# CHLRE_01g053000v5 – Glycerol-3-phosphate dehydrogenase [NAD(+)], Chlamydomonas reinhardtii

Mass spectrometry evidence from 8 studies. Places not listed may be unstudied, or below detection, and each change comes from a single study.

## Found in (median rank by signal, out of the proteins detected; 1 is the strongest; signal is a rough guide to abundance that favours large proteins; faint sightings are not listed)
- cultured cells: no. 1000 of 4400 (6 studies, 420 to 2500)

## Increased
- Chlamydomonas reinhardtii CC-125 cells grown photoautotrophically in HSM medium under low light | phot mutant vs wild type | quantified only in phot mutant (n=3)
- Chlamydomonas reinhardtii CC-4349 cells grown photoautotrophically | very low CO2 (24 h) vs high CO2, in wild type | 1.8x (n=6)

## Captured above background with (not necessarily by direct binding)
- anti-HA pull-downs of plastid ribosomes (uL5c-HA) from Chlamydomonas reinhardtii CC-1690 cells vs anti-HA pull-downs from Chlamydomonas reinhardtii CC-1690 cells without HA-tagged protein | uL5c-HA pull-down vs untagged control, both at 25 °C | quantified only in L5-HA 25C (n=3)